## EZH2-directed proximity labelling on chromatin in human NCI-H69 small cell lung cancer cells

NCI-H69 small cell lung cancer cells were treated with DMSO for 8 days, then permeabilised with digitonin and incubated with an antibody against EZH2, the methyltransferase subunit of Polycomb repressive complex 2 (PRC2). A protein A–TurboID fusion was then bound to the antibody, so that proteins near chromatin-bound EZH2 were biotinylated, captured on streptavidin and identified by mass spectrometry. A non-specific IgG antibody processed the same way serves as the background.

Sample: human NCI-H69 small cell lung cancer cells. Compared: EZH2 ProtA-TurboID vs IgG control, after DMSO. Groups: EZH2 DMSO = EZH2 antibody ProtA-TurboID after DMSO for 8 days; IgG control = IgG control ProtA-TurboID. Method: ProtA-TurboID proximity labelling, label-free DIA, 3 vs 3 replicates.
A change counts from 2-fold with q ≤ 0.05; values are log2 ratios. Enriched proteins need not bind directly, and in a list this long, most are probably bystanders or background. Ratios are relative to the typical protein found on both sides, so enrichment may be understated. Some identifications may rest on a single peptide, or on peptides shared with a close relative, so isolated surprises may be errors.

Of 7511 proteins compared, 205 were enriched.

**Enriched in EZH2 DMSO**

| Gene | Log2 ratio |
| --- | --- |
| EPOP | +6.2 |
| PHF19 | +6.1 |
| MTF2 | +5.7 |
| EZH2 | +5.5 |
| PHF1 | +5.5 |
| SUZ12 | +5.5 |
| JARID2 | +5.2 |
| EED | +5.0 |
| ZNF518A | +4.5 |
| AEBP2 | +4.0 |
| ZNF518B | +3.8 |
| HMGN3 | +3.8 |
| LCOR | +3.3 |
| RBBP7 | +3.2 |
| C14orf93 | +3.0 |
| PHC3 | +3.0 |
| HELLS | +2.9 |
| LRIF1 | +2.6 |
| SCMH1 | +2.6 |
| REV3L | +2.6 |
| BAHD1 | +2.4 |
| SKIDA1 | +2.4 |
| KIF18B | +2.4 |
| KIAA1958 | +2.3 |
| ZNF644 | +2.3 |
| PROX1 | +2.3 |
| RBBP4/RBBP7 | +2.3 |
| TET1 | +2.3 |
| MSANTD3 | +2.3 |
| ATAD2 | +2.2 |
| MTBP | +2.2 |
| ZNF432/ZNF182/ZNF33A/… | +2.2 |
| ZNF831 | +2.2 |
| INCENP | +2.1 |
| RLF | +2.1 |
| ZNF292 | +2.1 |
| ASH1L | +2.1 |
| TICRR | +2.0 |
| ZNF766/ZNF347 | +2.0 |
| AMOTL1 | +2.0 |
| PHC2 | +2.0 |
| ESCO1 | +1.9 |
| BEND3 | +1.9 |
| SCML2 | +1.9 |
| CBX2 | +1.9 |
| SERPINB5 | +1.9 |
| NEXMIF | +1.9 |
| CBX4 | +1.9 |
| MSL2 | +1.9 |
| BRCA1 | +1.9 |
| EHMT1 | +1.9 |
| REV1 | +1.9 |
| TASOR2 | +1.8 |
| MGA | +1.8 |
| AHDC1 | +1.8 |
| BCOR | +1.8 |
| MPND | +1.8 |
| ZSWIM9 | +1.7 |
| SAMD11 | +1.7 |
| BMI1/PCGF2 | +1.7 |
| ATAD5 | +1.7 |
| RIF1 | +1.7 |
| TRIP12 | +1.7 |
| TRMT44 | +1.7 |
| RIN3 | +1.6 |
| ZNF597 | +1.6 |
| KIF20B | +1.6 |
| PCGF2 | +1.6 |
| ORC3 | +1.6 |
| PALB2 | +1.6 |
| E2F6 | +1.6 |
| SMARCD3/SMARCD2 | +1.6 |
| MKRN4P | +1.6 |
| ATAD2B | +1.6 |
| ZNF445 | +1.6 |
| GTF2IRD1 | +1.6 |
| MAX | +1.6 |
| RAI1 | +1.6 |
| WIZ | +1.5 |
| ZNF516 | +1.5 |
| BRCA2 | +1.5 |
| ORC1 | +1.5 |
| ACTL8 | +1.5 |
| CBX8 | +1.5 |
| ZMYM2 | +1.5 |
| UIMC1 | +1.5 |
| EHMT2 | +1.5 |
| RING1/RNF2 | +1.5 |
| ZNF148 | +1.5 |
| ZFPM2 | +1.5 |
| ARID5B | +1.5 |
| BCL11A | +1.5 |
| MYC | +1.4 |
| TOPORS | +1.4 |
| PRDM2 | +1.4 |
| ZNF646 | +1.4 |
| NSD1 | +1.4 |
| MSL3 | +1.4 |
| RNF2 | +1.4 |
| ZMYM3/ZMYM4 | +1.4 |
| ZDBF2 | +1.4 |
| HOXD13 | +1.4 |
| BANP | +1.4 |
| PI15 | +1.4 |
| ZNF462 | +1.4 |
| MED23 | +1.4 |
| ZNF200 | +1.4 |
| CHAMP1 | +1.4 |
| PHC1 | +1.4 |
| YEATS2 | +1.4 |
| NIPBL | +1.4 |
| MSL1 | +1.3 |
| MKI67 | +1.3 |
| ZSCAN25 | +1.3 |
| TOPBP1 | +1.3 |
| ZBTB37 | +1.3 |
| CDCA7 | +1.3 |
| TFDP1 | +1.3 |
| BAZ2B | +1.3 |
| ZNF521 | +1.3 |
| NEUROD1/NEUROD2 | +1.3 |
| MBD1 | +1.3 |
| SKI | +1.3 |
| L3MBTL2 | +1.3 |
| BAZ1A | +1.3 |
| KMT5C | +1.3 |
| BAHCC1 | +1.3 |
| KIF20A | +1.3 |
| TIGD2 | +1.3 |
| CBX5 | +1.3 |
| PHF21A | +1.3 |
| GTF3C3 | +1.3 |
| HOXA13 | +1.3 |
| L3MBTL4 | +1.3 |
| SMARCA5 | +1.3 |
| ORC5 | +1.3 |
| SCAI | +1.3 |
| NEUROD2 | +1.3 |
| KIF22 | +1.3 |
| DNTTIP2 | +1.3 |
| GTF3C1 | +1.3 |
| CHAF1A | +1.3 |
| POLE | +1.3 |
| ADNP2 | +1.3 |
| KDM6B | +1.3 |
| SMCHD1 | +1.2 |
| MBIP | +1.2 |
| RREB1 | +1.2 |
| ZBED4 | +1.2 |
| BARD1 | +1.2 |
| MIS18BP1 | +1.2 |
| CDCA8 | +1.2 |
| ZMYM4 | +1.2 |
| THAP4 | +1.2 |
| BAZ1B | +1.2 |
| GTF3C5 | +1.2 |
| CCDC106 | +1.2 |
| ST18 | +1.2 |
| ZNF282 | +1.2 |
| ZNF423/ZNF521 | +1.2 |
| ZNF174 | +1.2 |
| ZZZ3 | +1.2 |
| RBAK | +1.2 |
| ZNF267 | +1.2 |
| HORMAD1 | +1.2 |
| LZTS2 | +1.2 |
| CBX1 | +1.2 |
| SGO2 | +1.2 |
| TP73 | +1.2 |
| HASPIN | +1.2 |
| MAU2 | +1.2 |
| BLM | +1.2 |
| FLYWCH1 | +1.2 |
| DNTTIP1 | +1.2 |
| ZMYM6 | +1.2 |
| KDM5B | +1.2 |
| KDM5A | +1.2 |
| SETX | +1.1 |
| ARHGAP11A | +1.1 |
| BCORL1 | +1.1 |
| ZNF280C | +1.1 |
| PDS5A | +1.1 |
| ZNF512B | +1.1 |
| CDCA2 | +1.1 |
| NFIX | +1.1 |
| POLD3 | +1.1 |
| SMC5 | +1.1 |
| SMAD4 | +1.1 |
| MIDEAS | +1.1 |
| ZSCAN29 | +1.1 |
| ZNF800 | +1.1 |
| NCAPD3 | +1.1 |
| KDM2A | +1.1 |
| DDR1/DDR2 | +1.1 |
| INTS1 | +1.1 |
| POLD2 | +1.1 |
| KDM3B | +1.0 |
| FANCA | +1.0 |
| PCGF1 | +1.0 |
| CDC16 | +1.0 |
| IMPDH2 | +1.0 |
| KLHL15 | +1.0 |
| TRIM27 | +1.0 |
| SMC6 | +1.0 |
| NFIB/NFIC/NFIA/… | +1.0 |

The most enriched proteins are EZH2 itself, the PRC2 core subunits SUZ12, EED and RBBP7, and accessory subunits of both PRC2 subtypes: the PRC2.1 factors PHF1, MTF2, PHF19 and EPOP, and the PRC2.2 factors JARID2 and AEBP2. Canonical PRC1 members such as PHC3 and SCMH1 are also enriched. Further down, enriched proteins outside Polycomb may partly reflect general labelling of chromatin by any antibody-guided enzyme rather than closeness to EZH2 specifically.